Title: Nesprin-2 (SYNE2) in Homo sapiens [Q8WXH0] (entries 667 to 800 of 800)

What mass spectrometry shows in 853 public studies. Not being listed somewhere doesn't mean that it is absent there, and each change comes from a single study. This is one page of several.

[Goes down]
* human HT-29 colorectal adenocarcinoma cells; 25 µM mitragynine (24 h) vs DMSO vehicle: quantified only in vehicle control (n=5)
* human HT-29 colorectal adenocarcinoma cells; 50 µM mitragynine (24 h) vs DMSO vehicle: quantified only in vehicle control (n=5)
* human Huh7 cells; 10 µM DUBTAC A1 (48 h) vs DMSO: 1.8x (n=3)
* NP-40-insoluble fraction of human IMR90 lung fibroblasts; replicative senescent vs proliferative: 2.1x (n=4)
* NP-40-insoluble fraction of human IMR90 lung fibroblasts; replicative senescent vs proliferative, both ATP-supplemented: 2.3x (n=4)
* total lysate of human IMR90 lung fibroblasts; replicative senescent vs proliferative: 1.7x (n=4)
* proliferative early-passage human IMR90 lung fibroblasts; Inflachromene (5 days) vs untreated: quantified only in untreated (n=3)
* proliferative early-passage human IMR90 lung fibroblasts; serum starvation (0.01% FBS, 1 day) vs complete medium: 1.9x (n=3)
* proliferative early-passage human IMR90 lung fibroblasts; hydrogen peroxide (2 h, lysed 24 h later) vs untreated: 1.9x (n=3)
* human IMR90 lung fibroblasts; replicative senescence vs proliferative cells: 1.6x (n=4)
* human IMR90 lung fibroblasts; replicative senescence vs proliferative: 1.6x (n=4)
* human IMR90 lung fibroblasts; replicative senescence vs proliferative, both treated with 8 uM Bortezomib for 4 h: 1.6x (n=4)
* laser-microdissected inner epidermis (excluding stratum corneum) of human skin biopsies; lesional vs non-lesional skin of psoriasis patients: 1.5x (n=8)
* human iPSC-derived endothelial cells vs human induced pluripotent stem cells; iPSC-derived endothelial cells (day 21) vs undifferentiated iPSCs: 5.9x (n=3)
* human KOLF2.1J iPSCs differentiated into neurons in culture; day 28 of neuronal differentiation vs undifferentiated iPSCs: 1.8x (n=5)
* human Ff-I01 iPSCs differentiated into hepatocyte-like cells in 2D culture; day 4 of differentiation vs day 0 iPSCs: 1.9x (n=2)
* human Ff-I01 iPSCs differentiated into hepatocyte-like cells in 2D culture; day 7 of differentiation vs day 0 iPSCs: 1.6x (n=3)
* human jejunal enteroids derived from adult stem cells; apical-out suspension culture vs Matrigel culture, both in differentiation medium for 6 days: 1.9x (n=4)
* human K029A melanoma cells; chronic BRAF-inhibitor resistant vs parental, both DMSO-treated: 3.8x (n=3)
* membrane proteins from human lung adenocarcinoma cell lines; CL1-5 cell line vs CL1-0 cell line: quantified only in CL1-0 (n=3)
* airway cells laser-microdissected from human lung tissue sections; fibrotic uninvolved airways vs non-fibrotic control airways: 1.7x (n=6)
* airway cells laser-microdissected from human lung tissue sections; fibrotic honeycomb airways vs non-fibrotic control airways: 2.3x (n=6)
* human MCF10A cells; TGF-β1 (10 days) vs untreated: 1.5x (n=2)
* human MCF-7 breast cancer cells; FGF4 (24 h) vs control: 1.6x (n=3)
* human MCF7 breast cancer cells; tamoxifen-resistant (TAMR) vs parental, both serum-starved and unstimulated: 1.6x (n=3)
* human MDA-MB-231 breast cancer cells; palbociclib (7 days) vs DMSO, serum-free medium for the last 24 h: 1.4x (n=3)
* human MDA-MB-231 breast cancer cells vs human MCF-10A breast epithelial cells; MDA-MB-231 triple-negative breast cancer cells vs non-tumorigenic MCF-10A cells: 8.4x (n=9)
* human MIA PaCa-2 pancreatic cancer cells; hydroxychloroquine vs water control: quantified only in control (n=3)
* primary human myotubes differentiated in culture from skeletal muscle myoblasts in serum-free medium; IGF1 supplementation vs none, day 5 of differentiation: 2.9x (n=4)
* primary human myotubes differentiated in culture from skeletal muscle myoblasts in serum-free medium; day 10 vs day 1 of differentiation, with IGF1: 2x (n=4)
* human OCI-Ly18 diffuse large B cell lymphoma cells; DOT1L inhibitor plus EZH2 inhibitor vs DMSO: 1.6x (n=4)
* human OMM2.5 uveal melanoma cells expressing Cas9 with a doxycycline-inducible CDS2 sgRNA; doxycycline-induced CDS2 knockout vs DMSO vehicle: 1.6x (n=3)
* pancreatic cells differentiated in vitro from human embryonic stem cell line HUES8; day 59 duct-like organoids vs day 13 pancreatic progenitors: 1.7x (n=3)
* human induced pluripotent stem cell-derived retinal pigment epithelium monolayers; 48 h after enzymatic dissociation vs undissociated monolayer: 1.6x (n=3)
* human RPE1 cells arrested in G1 with palbociclib; enlarged cells vs contact-inhibited cells, both in palbociclib for 6 days: 2.6x (n=3)
* human SH-SY5Y neuroblastoma cells; FT671 vs DMSO, undifferentiated: 1.5x (n=3)
* human SH-SY5Y neuroblastoma cells; differentiation for 10 days vs undifferentiated, wild type: 1.6x (n=3)
* human SKBR3 cells; 10-fold excess cysteine vs complete medium (24 h): 2.3x (n=3)
* human SUM159 breast cancer cells; MZ1-resistant vs parental: 20x (n=4)
* in vitro stimulated primary human T cells; chronic vs acute stimulation at day 6: 2.1x (n=3)
* in vitro stimulated primary human T cells; chronic vs acute stimulation at day 8: 5.8x (n=3)
* intact dorsal forebrain-enriched telencephalic organoids grown from human H9 embryonic stem cells; day 90 vs day 60: 1.3x (n=3)
* human U1 promonocytic cells latently infected with HIV-1; prostratin vs untreated: 1.6x (n=3)
* human U-2 OS osteosarcoma cells; CPSF6 knockdown vs non-silencing control, both at 37 °C: 1.6x (n=4)
* human U-2 OS osteosarcoma cells; CPSF6 knockdown vs non-silencing control, both at 32 °C: 1.6x (n=4)
* human U-2 OS osteosarcoma cells; 32 °C vs 37 °C in non-silencing control cells: 1.9x (n=4)
* human U-2 OS osteosarcoma cells; 32 °C vs 37 °C in CPSF6 knockdown cells: 1.8x (n=4)
* human WaGa Merkel cell carcinoma cells; TA shRNA knockdown vs no knockdown, both with doxycycline for 9 days: 2.2x (n=3)
* human WaGa Merkel cell carcinoma cells; TA shRNA knockdown vs wild type (10 days): 1.9x (n=3)
* human WERI-RB1 retinoblastoma cells; etoposide-resistant WERI-ETOR vs parental WERI-RB1: 1.6x (n=5)

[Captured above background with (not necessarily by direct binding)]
* anti-HA pull-downs from human A375 melanoma cells; HA-EDEM2 pull-down vs empty vector pull-down: 16x (n=3)
* streptavidin pull-downs of BN2-labeled proteins from human cells with doxycycline-inducible APEX2-ILK; APEX2-ILK induced vs not induced: 2.5x (n=3)
* streptavidin pull-downs of biotinylated proteins from human Flp-In T-REx 293 cells expressing FLAG-TurboID constructs; FLAG-TurboID-UPF1 vs FLAG-TurboID alone, in SMG7 knockout cells: quantified only in UPF1 SMG7 KO (n=3)
* human 293T cells; organic solvent extraction of cross-linked nucleic acid-protein complexes vs total cell lysate: 24x (n=3)
* human 293T cells expressing APEX2 alone or APEX2-tagged ER exit site components; APEX2-SEC12 vs APEX2 alone, in parental cells: quantified only in PAR SEC12 (n=4)
* human 293T cells expressing APEX2 alone or APEX2-tagged ER exit site components; APEX2-SEC13 vs APEX2 alone, in parental cells: quantified only in PAR SEC13 (n=4)
* human 293T cells expressing APEX2 alone or APEX2-tagged ER exit site components; APEX2-SEC12 vs APEX2 alone, in TECPR2 mutant cells: quantified only in MUT SEC12 (n=4)
* nucleic acid affinity pull-downs from lysates of human THP-1 cells; 5' cap ssRNA vs 5' hydroxyl ssRNA: 2x (n=3)
* immunoprecipitates from human U2OS cells; MCL1 pull-down vs control IgG, in HUWE1 siRNA cells: quantified only in MCL1 IP, HUWE1 knockdown (n=3)
* anti-Cav-1 pull-downs from human XG-21 myeloma cells vs anti-IgG isotype control pull-downs from human XG-21 myeloma cells; Cav-1 pull-down vs IgG isotype control pull-down: quantified only in Cav-1 IP (n=5)

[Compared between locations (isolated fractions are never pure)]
* Homo sapiens; blood outgrowth endothelial cells vs umbilical vein endothelial cells, both untreated: 2.3x lower (n=3)
* archival FFPE triple-negative breast cancer tissue, laser-microdissected cellular neighborhoods; immune-enriched vs tumor-enriched cellular neighborhood: 1.8x lower (n=4)
* FACS-sorted T cell populations from peripheral blood of healthy adult volunteers; MAIT cells vs non-MAIT CD3+ T cells: 1.8x higher (n=3)
* FACS-sorted T cell populations from peripheral blood of healthy adult volunteers; MAIT cells vs non-MAIT CD8+ T cells: 1.7x higher (n=3)
* Homo sapiens CD4+ T cells; nucleus vs cytosol, resting cells: 5.4x higher (n=3)
* Homo sapiens CD4+ T cells; membrane/organelle fraction vs cytosol, resting cells: 3.6x higher (n=3)
* Homo sapiens cultured cells; nucleus vs cytoplasm in mock-infected cells: 5.6x higher (n=4)
* conditioned medium of human DiFi colorectal cancer cells; supermeres vs extracellular vesicle pellet, 2D culture: 4.5x lower (n=3)
* Homo sapiens; embryonic stem cells vs foreskin fibroblasts: 1.8x lower (n=3)
* Homo sapiens; fibroblasts vs iPSCs: 1.5x lower (n=3)
* Homo sapiens; foreskin fibroblasts vs HS980 embryonic stem cells: 1.4x lower (n=3)
* Homo sapiens; immortalized HCMEC/D3 cells vs primary HBMVEC: 1.6x higher (n=3)
* human HEK293T cells expressing cleavable epitope-tagged REEP5; microsomes vs cell lysate: 1.9x higher (n=3)
* Homo sapiens; hepatic stellate cells vs hepatocytes: 110x lower (n=3)
* Homo sapiens; HUVECs vs iPSCs: 4.4x lower (n=3)
* Homo sapiens; KURAMOCHI vs NIHOVCAR3 cells: 1.7x lower (n=6)
* Homo sapiens; KURAMOCHI vs CAOV3 cells: 1.6x higher (n=6)
* sorted cells of the IDH1-mutant astrocytoma-derived line LGG275 after growth factor withdrawal; CD44-negative GLAST-negative oligodendrocyte-like cells vs CD44-positive GLAST-positive astrocyte-like cells: 1.6x higher (n=3)
* Homo sapiens; low-density vs normal-density neutrophils, both after surgery: 2.9x lower (n=4)
* extracellular vesicles from human MDA-MB-231 breast cancer cells; MoVes vs small EVs: 1.5x lower (n=3)
* human neural stem cells; nucleus vs whole cell input: 1.5x higher (n=4)
* human neural stem cells; nucleus vs cytosol: 2.6x higher (n=4)
* Homo sapiens; hSYN1::dTomato+ neurons vs SOX2::EGFP+ progenitors at day 40: 1.4x lower (n=3)
* Homo sapiens; hSYN1::dTomato+ neurons vs SOX2::EGFP+ progenitors at day 60: 1.5x lower (n=3)
* Homo sapiens; hSYN1::dTomato+ neurons vs SOX2::EGFP+ progenitors at day 90: 1.4x lower (n=3)
* Homo sapiens; hSYN1::dTomato+ neurons vs SOX2::EGFP+ progenitors at day 120: 1.4x lower (n=3)
* Homo sapiens; stroma vs tumor epithelium: 7.5x lower (n=15)
* Homo sapiens; regulatory T cells vs conventional CD4+ T cells: 1.6x higher (n=3)
* Homo sapiens; RKO cells vs iPSCs: 1.9x lower (n=3)
* Homo sapiens; visceral vs subcutaneous adipose tissue: 1.5x lower (n=32)

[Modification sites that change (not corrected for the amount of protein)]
* K4757 acetylation (Q8WXH0): human HAP1 cells; MS-275 (3 µM, 24 h) vs untreated: 1.5x higher (n=3)
* S1469 phosphorylation (Q8WXH0): human BL-2 Burkitt lymphoma cells; 30 min anti-IgM stimulation vs unstimulated, both with DMSO solvent: 1.5x lower (n=2)
* S2420 phosphorylation (Q8WXH0): human BL-2 Burkitt lymphoma cells; 30 min anti-IgM stimulation vs unstimulated, both with DMSO solvent: 1.4x higher (n=2)
* S2420 phosphorylation (Q8WXH0): human HaCaT cells; 10% serum (10 min) vs untreated: 9x higher (n=4)
* S2781 phosphorylation (Q8WXH0): human 5637 bladder cancer cells; hypoxia and glucose deprivation vs normoxia and glucose-replete: 2.4x higher (n=3)
* S2781 phosphorylation (Q8WXH0): human NCI-H358 lung cancer cells; MRTX1257 (24 h) vs DMSO: 1.7x higher (n=4)
* S2781 phosphorylation (Q8WXH0): human NCI-H358 lung cancer cells; MRTX1257 (72 h) vs DMSO: 1.4x higher (n=4)
* S2781 phosphorylation (Q8WXH0): human MIA PaCa-2 pancreatic cancer cells; MRTX1257 (24 h) vs DMSO: 1.4x higher (n=4)
* S2781 phosphorylation (Q8WXH0): human OVCAR5 ovarian cancer cells; cisplatin for 24 h vs untreated, V5-CT45 cells: 2.2x lower (n=4)
* S2781 phosphorylation (Q8WXH0): human retinal pigment epithelial cells; USP7 inhibitor (2 h) vs untreated: 2x higher (n=3)
* S2781 phosphorylation (Q8WXH0): human retinal pigment epithelial cells; USP7 inhibitor (4 h) vs untreated: 2x higher (n=2)
* S2781 phosphorylation (Q8WXH0): human RPE1 epithelial cells; DYRK1B-SFB overexpression (doxycycline, 36 h) vs DYRK1B control line: 1.8x higher (n=2)
* S2781 phosphorylation (Q8WXH0): human pluripotent stem cells differentiating into cerebral organoids; 4 days vs 0 min of differentiation: 1.6x higher (n=4)
* S2781 phosphorylation (Q8WXH0): human pluripotent stem cells differentiating into cerebral organoids; 8 days vs 0 min of differentiation: 2x higher (n=4)
* S2781 phosphorylation (Q8WXH0): human T24 bladder cancer cells; hypoxia and glucose deprivation vs normoxia and glucose-replete: 2.8x higher (n=3)
* S4108 phosphorylation (Q8WXH0): human NCI-H358 lung cancer cells; MRTX1257 (24 h) vs DMSO: 1.6x higher (n=4)
* S4108 phosphorylation (Q8WXH0): human NCI-H358 lung cancer cells; MRTX1257 (72 h) vs DMSO: 2.5x higher (n=4)
* S4108 phosphorylation (Q8WXH0): human pluripotent stem cells differentiating into cerebral organoids; 1 day vs 0 min of differentiation: 1.6x higher (n=4)
* S4108 phosphorylation (Q8WXH0): human pluripotent stem cells differentiating into cerebral organoids; 4 days vs 0 min of differentiation: 2.7x higher (n=4)
* S4108 phosphorylation (Q8WXH0): human pluripotent stem cells differentiating into cerebral organoids; 8 days vs 0 min of differentiation: 3.3x higher (n=4)
* S4108 phosphorylation (Q8WXH0): human SW837 colorectal cancer cells; MRTX1257 (72 h) vs DMSO: 1.4x higher (n=4)
* S4136 phosphorylation (Q8WXH0): human BL-2 Burkitt lymphoma cells; 30 min anti-IgM stimulation vs unstimulated, both with DMSO solvent: 2.1x higher (n=2)
* S4136 phosphorylation (Q8WXH0): human cardiac myocytes (HCM) in culture; 10% serum (10 min) vs untreated: 4.2x higher (n=4)
* S4136 phosphorylation (Q8WXH0): human OVCAR-8 ovarian cancer cells; brigatinib (2.5 µM, 24 h) vs untreated: 1.4x lower (n=3)
* S4136 phosphorylation (Q8WXH0): human PANC-1 pancreatic carcinoma cells; vvDD-IL2 vaccinia virus infection vs mock: 1.6x higher (n=4)
* S4139 phosphorylation (Q8WXH0): human PANC-1 pancreatic carcinoma cells; vvDD-IL2 vaccinia virus infection vs mock: 2.5x higher (n=4)
* S4350 phosphorylation (Q8WXH0): human ML-1 cells; 10% serum (10 min) vs untreated: 2.5x lower (n=4)
* S6349 phosphorylation (Q8WXH0): human OVCAR5 ovarian cancer cells; cisplatin for 24 h vs untreated, V5-CT45 cells: 2.7x lower (n=4)
* S6361 phosphorylation (Q8WXH0): human OVCAR5 ovarian cancer cells; cisplatin for 24 h vs untreated, V5 control cells: 1.8x higher (n=4)
* S6361 phosphorylation (Q8WXH0): human OVCAR5 ovarian cancer cells; cisplatin for 24 h vs untreated, V5-CT45 cells: 2.1x higher (n=4)
* S6361 phosphorylation (Q8WXH0): human pluripotent stem cells differentiating into cerebral organoids; 4 days vs 0 min of differentiation: 1.9x higher (n=4)
* S6361 phosphorylation (Q8WXH0): human pluripotent stem cells differentiating into cerebral organoids; 8 days vs 0 min of differentiation: 2.1x higher (n=4)
* S6361 phosphorylation (Q8WXH0): human SU-DHL-4 cells; additional 10% serum (10 min) vs untreated: 8.5x higher (n=4)
* S6389 phosphorylation (Q8WXH0): human HaCaT cells; 10% serum (10 min) vs untreated: 59x higher (n=4)
* S6459 phosphorylation (Q8WXH0): human BT-474 cells; 10% serum (10 min) vs untreated: 6.1x higher (n=4)
* T6365 phosphorylation (Q8WXH0): human NCI-H358 lung cancer cells; MRTX1257 (24 h) vs DMSO: 1.5x higher (n=4)
* T6365 phosphorylation (Q8WXH0): human NCI-H358 lung cancer cells; MRTX1257 (72 h) vs DMSO: 1.9x higher (n=4)
* T6365 phosphorylation (Q8WXH0): human RPE-1 retinal pigment epithelial cells; DYRK1A(WT)-SFB overexpression vs parental: 2.2x lower (n=4)
* T6365 phosphorylation (Q8WXH0): human RPE-1 retinal pigment epithelial cells; kinase-dead DYRK1A(K188R)-SFB vs wild-type DYRK1A-SFB overexpression: 2x higher (n=4)
* T6365 phosphorylation (Q8WXH0): human pluripotent stem cells differentiating into cerebral organoids; 4 days vs 0 min of differentiation: 1.6x higher (n=4)
* T6365 phosphorylation (Q8WXH0): human pluripotent stem cells differentiating into cerebral organoids; 8 days vs 0 min of differentiation: 2x higher (n=4)
* T6485 phosphorylation (Q8WXH0): human BT-474 cells; 10% serum (10 min) vs untreated: 18x lower (n=4)
* T6808 phosphorylation (Q8WXH0): human PANC-1 pancreatic carcinoma cells; vvDD-IL2 vaccinia virus infection vs mock: 1.3x higher (n=4)
* Y6487 phosphorylation (Q8WXH0): human BT-474 cells; 10% serum (10 min) vs untreated: 32x higher (n=4)